## Whole-cell proteome changes from Slc33a1 loss in mouse KPK lung cancer cells [1-273 of 547]

A Slc33a1 knockout clone of the mouse lung cancer cell line KPK was compared with the same clone re-expressing Slc33a1 cDNA. SLC33A1 is an ER membrane transporter, known for acetyl-CoA import and proposed in this study to export oxidized glutathione from the ER to keep the ER redox balance. Loss of this export would be expected to disturb oxidative protein folding in the ER.

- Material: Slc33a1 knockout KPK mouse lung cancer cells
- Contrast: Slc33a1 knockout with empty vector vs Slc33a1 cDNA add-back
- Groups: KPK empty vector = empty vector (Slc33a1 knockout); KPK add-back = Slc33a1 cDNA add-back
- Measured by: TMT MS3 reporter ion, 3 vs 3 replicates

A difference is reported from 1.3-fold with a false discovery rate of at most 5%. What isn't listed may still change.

Of 3660 proteins tested, 264 were higher and 283 lower in “KPK empty vector” than in “KPK add-back”.

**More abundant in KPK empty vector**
Aldh1l2 (Mitochondrial 10-formyltetrahydrofolate dehydrogenase): 5.8-fold; Cth (Cystathionine gamma-lyase): 4.6-fold; Gpt2 (Alanine aminotransferase 2): 3.3-fold; Col5a1 (Collagen alpha-1(V) chain): 3.1-fold; Lama5 (Laminin subunit alpha-5): 3-fold; Pycr1 (Pyrroline-5-carboxylate reductase 1, mitochondrial): 2.9-fold; Serpinb6b (NK13): 2.8-fold; Efemp1 (EGF-containing fibulin-like extracellular matrix protein 1): 2.7-fold; Olfml2b (Olfactomedin-like protein 2B): 2.7-fold; Tgoln2 (Trans-Golgi network integral membrane protein 2): 2.6-fold; Lrp2 (Low-density lipoprotein receptor-related protein 2): 2.5-fold; Vnn1 (Pantetheinase): 2.5-fold; Dpysl3 (Dihydropyrimidinase-related protein 3): 2.4-fold; Ern1 (Serine/threonine-protein kinase/endoribonuclease IRE1): 2.3-fold; Col4a1 (Collagen alpha-1(IV) chain): 2.3-fold; Dhrs7 (Dehydrogenase/reductase SDR family member 7): 2.3-fold; Ppic (Peptidyl-prolyl cis-trans isomerase C): 2.3-fold; Asns (Asparagine synthetase [glutamine-hydrolyzing]): 2.2-fold; Aldh18a1 (Delta-1-pyrroline-5-carboxylate synthase): 2.2-fold.
Cycs (Cytochrome c, somatic): 2.2-fold; Thbd (Thrombomodulin): 2.2-fold; Ppan (Suppressor of SWI4 1 homolog): 2.1-fold; Sparc (Osteonectin): 2.1-fold; Niban1 (Protein Niban 1): 2-fold; Acot2 (Acyl-coenzyme A thioesterase 2, mitochondrial): 2-fold; Cenpv (Centromere protein V): 2-fold; Slc7a1 (High affinity cationic amino acid transporter 1): 2-fold; Manf (Mesencephalic astrocyte-derived neurotrophic factor): 2-fold; Mthfd2 (Bifunctional methylenetetrahydrofolate dehydrogenase/cyclohydrolase, mitochondrial): 2-fold; H4c1 (Histone H4): 2-fold; Igfbp3 (Insulin-like growth factor-binding protein 3): 2-fold; Maoa (Amine oxidase [flavin-containing] A): 2-fold; Golim4 (Golgi integral membrane protein 4): 1.9-fold; Slc7a5 (Large neutral amino acids transporter small subunit 1): 1.9-fold; Ltbp1 (Latent-transforming growth factor beta-binding protein 1): 1.9-fold; Nars1 (Asparagine--tRNA ligase, cytoplasmic): 1.9-fold; Aars1 (Alanine--tRNA ligase, cytoplasmic): 1.9-fold; Aldh1a1 (Aldehyde dehydrogenase 1A1): 1.9-fold.
Mcfd2 (Multiple coagulation factor deficiency protein 2 homolog): 1.9-fold; Trip6 (Thyroid receptor-interacting protein 6): 1.9-fold; Selenos (Selenoprotein S): 1.8-fold; Slc1a4 (Neutral amino acid transporter A): 1.8-fold; Arsb (Arylsulfatase B): 1.8-fold; Snx8 (Sorting nexin-8): 1.8-fold; Fmn1 (Formin-1): 1.8-fold; Sqstm1 (Sequestosome-1): 1.8-fold; Fgd3 (FYVE, RhoGEF and PH domain-containing protein 3): 1.8-fold; Cnn2 (Calponin-2): 1.8-fold; Ppm1l (Protein phosphatase 1L): 1.8-fold; Ptgs2 (Prostaglandin G/H synthase 2): 1.8-fold; Akr1c13 (Aldo-keto reductase family 1 member C13): 1.8-fold; Pck2 (Phosphoenolpyruvate carboxykinase (GTP)): 1.8-fold; Slc6a9 (Sodium- and chloride-dependent glycine transporter 1): 1.8-fold; L2hgdh (L-2-hydroxyglutarate dehydrogenase, mitochondrial): 1.8-fold; Hyou1 (Hypoxia up-regulated protein 1): 1.8-fold; Hspa5 (Endoplasmic reticulum chaperone BiP): 1.7-fold; Parm1 (Prostate androgen-regulated mucin-like protein 1 homolog): 1.7-fold.
Wdr12 (Ribosome biogenesis protein WDR12): 1.7-fold; Sgpp1 (Sphingosine-1-phosphate phosphatase 1): 1.7-fold; Gars1 (Glycine--tRNA ligase): 1.7-fold; Msln (Mesothelin): 1.7-fold; Sil1 (Nucleotide exchange factor SIL1): 1.7-fold; Sdf2l1 (Stromal cell-derived factor 2-like protein 1): 1.7-fold; Prl2c2 (Prolactin-2C2): 1.7-fold; Nubpl (Iron-sulfur cluster transfer protein NUBPL): 1.7-fold; Procr (Endothelial protein C receptor): 1.7-fold; Lpp (Lipoma-preferred partner homolog): 1.7-fold; Acot13 (Acyl-coenzyme A thioesterase 13): 1.7-fold; Pdlim7 (PDZ and LIM domain protein 7): 1.7-fold; Cpox (Oxygen-dependent coproporphyrinogen-III oxidase, mitochondrial): 1.7-fold; Vwa5a (von Willebrand factor A domain-containing protein 5A): 1.7-fold; Sars (Seryl-tRNA synthetase): 1.6-fold; Pdia5 (Protein disulfide-isomerase A5): 1.6-fold; Lars1 (Leucine--tRNA ligase, cytoplasmic): 1.6-fold; Ero1b (ERO1-like protein beta): 1.6-fold; Bcap29 (B-cell receptor-associated protein 29): 1.6-fold.
Wars1 (Tryptophan--tRNA ligase, cytoplasmic): 1.6-fold; Lman1 (Protein ERGIC-53): 1.6-fold; Alg2 (Alpha-1,3/1,6-mannosyltransferase ALG2): 1.6-fold; Pygb (Glycogen phosphorylase, brain form): 1.6-fold; Tmem168 (Transmembrane protein 168): 1.6-fold; Os9 (Protein OS-9): 1.6-fold; Shmt2 (Serine hydroxymethyltransferase, mitochondrial): 1.6-fold; Slc7a11 (Cystine/glutamate transporter): 1.6-fold; Adck1 (AarF domain-containing protein kinase 1): 1.6-fold; Irgm1 (Immunity-related GTPase family M protein 1): 1.6-fold; Iba57 (Iron-sulfur cluster assembly factor IBA57, mitochondrial): 1.6-fold; Csrp1 (Cysteine and glycine-rich protein 1): 1.6-fold; Bet1l (BET1-like protein): 1.6-fold; Hsp90b1 (Endoplasmin): 1.6-fold; Aldh6a1 (Methylmalonate-semialdehyde/malonate-semialdehyde dehydrogenase [acylating], mitochondrial): 1.6-fold; Jund (Transcription factor JunD): 1.6-fold; Ccdc167 (Coiled-coil domain-containing protein 167): 1.6-fold; Pon3 (Serum paraoxonase/lactonase 3): 1.6-fold; Pdlim5 (PDZ and LIM domain protein 5): 1.6-fold.
Calu (Calumenin): 1.6-fold; Lamc1 (Laminin subunit gamma-1): 1.6-fold; Calr (Calreticulin): 1.6-fold; Lonp1 (Lon protease homolog, mitochondrial): 1.6-fold; Cyb5r1 (NADH-cytochrome b5 reductase 1): 1.6-fold; Iah1 (Isoamyl acetate-hydrolyzing esterase 1 homolog): 1.6-fold; Cdh2 (Cadherin-2): 1.6-fold; Tmem165 (Putative divalent cation/proton antiporter TMEM165): 1.6-fold; Pla2g4a (Cytosolic phospholipase A2): 1.6-fold; Mthfd1l (Monofunctional C1-tetrahydrofolate synthase, mitochondrial): 1.5-fold; Nop16 (Nucleolar protein 16): 1.5-fold; Zyx (Zyxin): 1.5-fold; Mttp (Microsomal triglyceride transfer protein large subunit): 1.5-fold; Cdk5rap3 (CDK5 regulatory subunit-associated protein 3): 1.5-fold; Pcbd2 (Pterin-4-alpha-carbinolamine dehydratase 2): 1.5-fold; Lamb1 (Laminin subunit beta-1): 1.5-fold; Flrt3 (Leucine-rich repeat transmembrane protein FLRT3): 1.5-fold; Slc3a2 (Amino acid transporter heavy chain SLC3A2): 1.5-fold; Pdia6 (Protein disulfide-isomerase A6): 1.5-fold.
Ermp1 (Endoplasmic reticulum metallopeptidase 1): 1.5-fold; Rbfa (Putative ribosome-binding factor A, mitochondrial): 1.5-fold; Ppib (Peptidyl-prolyl cis-trans isomerase B): 1.5-fold; Efnb2 (Ephrin-B2): 1.5-fold; Pcx (Pyruvate carboxylase): 1.5-fold; Dync1li1 (Cytoplasmic dynein 1 light intermediate chain 1): 1.5-fold; Hscb (Iron-sulfur cluster co-chaperone protein HscB): 1.5-fold; Ddx18 (ATP-dependent RNA helicase DDX18): 1.5-fold; Tpm2 (Tropomyosin beta chain): 1.5-fold; Agrn (Agrin): 1.5-fold; Gorasp1 (Golgi reassembly-stacking protein 1): 1.5-fold; Mif (Macrophage migration inhibitory factor): 1.5-fold; Yars (Tyrosine--tRNA ligase): 1.5-fold; Mia3 (Transport and Golgi organization protein 1 homolog): 1.5-fold; Ahnak2 (AHNAK nucleoprotein 2): 1.5-fold; Acot9 (Acyl-coenzyme A thioesterase 9, mitochondrial): 1.5-fold; Orc2 (Origin recognition complex subunit 2): 1.5-fold; Antxr2 (Anthrax toxin receptor): 1.5-fold; Gfpt1 (Glutamine--fructose-6-phosphate aminotransferase [isomerizing] 1): 1.5-fold.
Cd63 (CD63 antigen): 1.5-fold; Neo1 (Neogenin): 1.5-fold; Pfkp (ATP-dependent 6-phosphofructokinase): 1.5-fold; Aldh3a1 (Aldehyde dehydrogenase, dimeric NADP-preferring): 1.4-fold.

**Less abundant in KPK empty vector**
Slc33a1 (Acetyl-coenzyme A transporter 1): 39-fold; Slc16a3 (Monocarboxylate transporter 4): 5.5-fold; Slco4a1 (Solute carrier organic anion transporter family member 4A1): 3.3-fold; Sting1 (Stimulator of interferon genes protein): 3-fold; Retreg3 (Reticulophagy regulator 3): 2.8-fold; Mt2 (Metallothionein-2): 2.7-fold; Chid1 (Chitinase domain-containing protein 1): 2.6-fold; Lad1 (Ladinin-1): 2.5-fold; Itga2 (Integrin alpha-2): 2.4-fold; Mt1 (Metallothionein-1): 2.1-fold; Clu (Clusterin): 2.1-fold; Dpp7 (Dipeptidyl peptidase 2): 2-fold; Zdhhc20 (Palmitoyltransferase ZDHHC20): 2-fold; Acin1 (Apoptotic chromatin condensation inducer in the nucleus): 2-fold; Dock8 (Dedicator of cytokinesis protein 8): 1.9-fold; S100a16 (Protein S100-A16): 1.9-fold; Plin2 (Perilipin-2): 1.9-fold.
Ttyh3 (Protein tweety homolog 3): 1.9-fold; Lrp1 (Prolow-density lipoprotein receptor-related protein 1): 1.9-fold; Pgap1 (GPI inositol-deacylase): 1.9-fold; Anxa8 (Annexin A8): 1.9-fold; F2r (Proteinase-activated receptor 1): 1.9-fold; Tst (Thiosulfate sulfurtransferase): 1.9-fold; Hspa1b (Heat shock 70 kDa protein 1B): 1.9-fold; G6pdx (Glucose-6-phosphate 1-dehydrogenase X): 1.8-fold; P3h4 (Endoplasmic reticulum protein SC65): 1.8-fold; Galnt1 (Polypeptide N-acetylgalactosaminyltransferase 1): 1.8-fold; Far1 (Fatty acyl-CoA reductase 1): 1.8-fold; Ca5b (Carbonic anhydrase 5B, mitochondrial): 1.8-fold; Rbp1 (Retinol-binding protein 1): 1.8-fold; Stim2 (Stromal interaction molecule 2): 1.8-fold; Prxl2a (Peroxiredoxin-like 2A): 1.8-fold; Pabpn1 (Polyadenylate-binding protein 2): 1.8-fold; Plod2 (Procollagen-lysine 5-dioxygenase): 1.8-fold.
Spp1 (Osteopontin): 1.8-fold; Hirip3 (HIRA-interacting protein 3): 1.8-fold; Ogdhl (Ogdhl protein): 1.7-fold; Aqp5 (Aquaporin-5): 1.7-fold; Cdh13 (Cadherin-13): 1.7-fold; Cpne8 (Copine-8): 1.7-fold; Rrm1 (Ribonucleoside-diphosphate reductase large subunit): 1.7-fold; Adam17 (Disintegrin and metalloproteinase domain-containing protein 17): 1.7-fold; Ak4 (Adenylate kinase 4, mitochondrial): 1.7-fold; Dhcr24 (Delta(24)-sterol reductase): 1.7-fold; Eva1b (Protein eva-1 homolog B): 1.7-fold; Nes (Nestin): 1.7-fold; Ociad2 (OCIA domain-containing protein 2): 1.7-fold; Tmem98 (Transmembrane protein 98): 1.7-fold; Dnajb12 (DnaJ homolog subfamily B member 12): 1.7-fold; Itga6 (Integrin alpha-6): 1.7-fold; Apobr (Apolipoprotein B receptor): 1.7-fold.
Cers5 (Ceramide synthase 5): 1.7-fold; Cep55 (Centrosomal protein of 55 kDa): 1.7-fold; Dhrs1 (Dehydrogenase/reductase SDR family member 1): 1.7-fold; Adipor1 (Adiponectin receptor protein 1): 1.7-fold; Isg20l2 (Interferon-stimulated 20 kDa exonuclease-like 2): 1.7-fold; Fkbp5 (Peptidyl-prolyl cis-trans isomerase FKBP5): 1.7-fold; Nt5dc2 (5'-nucleotidase domain-containing 2): 1.7-fold; Ints2 (Integrator complex subunit 2): 1.7-fold; Kpna3 (Importin subunit alpha-4): 1.7-fold; Nol4l (Nucleolar protein 4-like): 1.7-fold; Srebf2 (Sterol regulatory element-binding protein 2): 1.6-fold; Dnajc16 (DnaJ homolog subfamily C member 16): 1.6-fold; Nup85 (Nuclear pore complex protein Nup85): 1.6-fold; Med4 (Mediator of RNA polymerase II transcription subunit 4): 1.6-fold; Sigirr (Single Ig IL-1-related receptor): 1.6-fold; S100a13 (Protein S100-A13): 1.6-fold; Sqle (Squalene monooxygenase): 1.6-fold.
Gusb (Beta-glucuronidase): 1.6-fold; Snrnp40 (U5 small nuclear ribonucleoprotein 40 kDa protein): 1.6-fold; Peak1 (Inactive tyrosine-protein kinase PEAK1): 1.6-fold; Slc12a2 (Solute carrier family 12 member 2): 1.6-fold; Nop9 (Nucleolar protein 9): 1.6-fold; Thoc5 (THO complex subunit 5 homolog): 1.6-fold; Smtn (Smoothelin): 1.6-fold; Hdhd5 (Haloacid dehalogenase-like hydrolase domain-containing 5): 1.6-fold; Nudcd3 (NudC domain-containing protein 3): 1.6-fold; Acsl3 (Fatty acid CoA ligase Acsl3): 1.6-fold; Tgfb1 (Transforming growth factor beta-1 proprotein): 1.6-fold; Limd2 (LIM domain-containing protein 2): 1.6-fold; Tpt1 (Translationally-controlled tumor protein): 1.6-fold; Slc39a14 (Metal cation symporter ZIP14): 1.6-fold; Sumf2 (Inactive C-alpha-formylglycine-generating enzyme 2): 1.6-fold; Znf706 (Zinc finger protein 706): 1.6-fold; Ccnd1 (G1/S-specific cyclin-D1): 1.6-fold.
Ints3 (Integrator complex subunit 3): 1.6-fold; Alcam (CD166 antigen): 1.6-fold; Polr2g (DNA-directed RNA polymerase II subunit RPB7): 1.5-fold; Ctsb (Cathepsin B): 1.5-fold; Iqgap2 (Ras GTPase-activating-like protein IQGAP2): 1.5-fold; Fads2 (Acyl-CoA 6-desaturase): 1.5-fold; Nol9 (Polynucleotide 5'-hydroxyl-kinase NOL9): 1.5-fold; Itgb5 (Integrin beta): 1.5-fold; Ddx23 (RNA helicase): 1.5-fold; Nup160 (Nuclear pore complex protein Nup160): 1.5-fold; Wdhd1 (WD repeat and HMG-box DNA-binding protein 1): 1.5-fold; Med21 (Mediator of RNA polymerase II transcription subunit 21): 1.5-fold; Ptk7 (Inactive tyrosine-protein kinase 7): 1.5-fold; Zfand6 (AN1-type zinc finger protein 6): 1.5-fold; Cdh6 (Cadherin-6): 1.5-fold; Bcam (Basal cell adhesion molecule): 1.5-fold; Itgb3 (Integrin beta-3): 1.5-fold.
Edc3 (Enhancer of mRNA-decapping protein 3): 1.5-fold; Xpo7 (Exportin-7): 1.5-fold; Nfat5 (Nuclear factor of activated T-cells 5): 1.5-fold; Tor1b (Torsin-1B): 1.5-fold; Apbb2 (Amyloid-beta A4 precursor protein-binding family B member 2): 1.5-fold; Pofut1 (GDP-fucose protein O-fucosyltransferase 1): 1.5-fold; Ccar2 (Cell cycle and apoptosis regulator protein 2): 1.5-fold; Wdr18 (WD repeat-containing protein 18): 1.5-fold; Ppt1 (Palmitoyl-protein thioesterase 1): 1.5-fold; Abhd2 (Monoacylglycerol lipase ABHD2): 1.5-fold; Kpna2 (Importin subunit alpha-1): 1.5-fold; Pcyox1l (Prenylcysteine oxidase 1-like): 1.5-fold; Lpcat4 (Lysophospholipid acyltransferase LPCAT4): 1.5-fold; Pelp1 (Proline-, glutamic acid- and leucine-rich protein 1): 1.5-fold; Poglut1 (Protein O-glucosyltransferase 1): 1.5-fold; Kdm5c (Lysine-specific demethylase 5C): 1.5-fold; Aatf (Protein AATF): 1.5-fold.
Nup133 (Nuclear pore complex protein Nup133): 1.5-fold; Mki67 (Proliferation marker protein Ki-67): 1.5-fold; Nde1 (Nuclear distribution protein nudE homolog 1): 1.5-fold; Adgrl3 (Adhesion G protein-coupled receptor L3): 1.5-fold; Acox3 (Peroxisomal acyl-coenzyme A oxidase 3): 1.5-fold; P4ha2 (Procollagen-proline 4-dioxygenase): 1.5-fold; Sfr1 (Swi5-dependent recombination DNA repair protein 1 homolog): 1.5-fold; Rangap1 (Ran GTPase-activating protein 1): 1.5-fold; Hexim1 (Protein HEXIM1): 1.5-fold; Nomo1 (BOS complex subunit NOMO1): 1.5-fold; Nup107 (Nuclear pore complex protein Nup107): 1.5-fold; Med1 (Mediator of RNA polymerase II transcription subunit 1): 1.4-fold; Scrib (Protein scribble homolog): 1.4-fold; Ldha (L-lactate dehydrogenase): 1.4-fold; Rad9a (Cell cycle checkpoint control protein RAD9A): 1.4-fold; Dicer1 (Endoribonuclease Dicer): 1.4-fold; Serf2 (Small EDRK-rich factor 2): 1.4-fold.

Many of the proteins raised in the knockout are amino-acid and one-carbon enzymes typical of the ATF4-driven integrated stress response: Asns, Cth, Mthfd2, Aldh1l2, Pycr1, Aldh18a1, Gpt2 and Slc7a1. The ER stress sensor IRE1 (Ern1) and Manf also rise, consistent with an unfolded protein response. Because the control is the same knockout clone with the gene restored, differences between clones are not at play, though add-back levels may not exactly match the native protein.